**MGAL_10B017415 (EF-hand domain-containing protein), Mytilus galloprovincialis**

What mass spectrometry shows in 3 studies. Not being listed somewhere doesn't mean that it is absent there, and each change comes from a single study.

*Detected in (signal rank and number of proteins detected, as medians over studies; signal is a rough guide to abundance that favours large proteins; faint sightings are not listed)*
• gill: #600 of 3600 (1 study)
• hemocytes: #400 of 1100 (1 study)
• oocytes: #860 of 2700 (1 study)